Arabidopsis thaliana D2HGDH, D-2-hydroxyglutarate dehydrogenase, mitochondrial

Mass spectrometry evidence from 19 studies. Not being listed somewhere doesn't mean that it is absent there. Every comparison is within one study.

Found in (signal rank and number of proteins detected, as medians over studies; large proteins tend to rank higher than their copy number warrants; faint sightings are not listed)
seed: no. 1100 of 7800 (1 study)
shoot: no. 2400 of 6100 (2 studies, 1700 to 3100)
leaf: no. 2000 of 3200 (2 studies, 1800 to 2200)
root: no. 3300 of 7600 (3 studies, 2300 to 4200)
seedling: no. 3100 of 5800 (7 studies, 2300 to 4100)
whole plant: no. 2900 of 4900 (3 studies, 2800 to 4900)

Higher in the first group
seeds of Arabidopsis thaliana accession Cvi-0 vs seeds of Arabidopsis thaliana accession Col-0 | Cvi-0 vs Col-0, imbibed seeds, monosomal fraction | 2.1x (n=3)
whole seedlings of Arabidopsis thaliana Col-0 grown 3 days in the dark | 72 h white light vs 0 h (etiolated) | 6.3x (n=3)
whole seedlings of Arabidopsis thaliana Col-0 grown 3 days in the dark | 96 h white light vs 0 h (etiolated) | 6.5x (n=3)
whole Arabidopsis thaliana plants | var1-1 mutant vs wild type, under cold stress at 12 °C | 2.6x (n=3)
Arabidopsis thaliana Col-0 plants | carbon starvation vs control with carbon | 2.1x (n=4)
Arabidopsis thaliana Col-0 plants | nitrogen starvation vs control with nitrogen | 1.6x (n=4)
Arabidopsis thaliana plants | carbon starvation vs control with carbon, in atg5 knockout | 2.6x (n=4)
Arabidopsis thaliana plants | nitrogen starvation vs control with nitrogen, in atg5 knockout | 2.4x (n=4); this study has 4 more such comparisons

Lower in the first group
seeds of Arabidopsis thaliana accession Col-0 | imbibed (48 h) vs freshly harvested seeds, polysomal fraction | 2.8x (n=3)

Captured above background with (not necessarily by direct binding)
streptavidin pull-downs of mitochondria from Arabidopsis thaliana root cell cultures | MTF BirA mitochondrial pull-down vs wild-type control pull-down | 6.8x (n=3)
mRACE affinity purifications from Arabidopsis thaliana root cultures | mRACE pull-down of MTF-labelled mitochondria vs wild-type negative control, root cultures | 5.9x (n=3)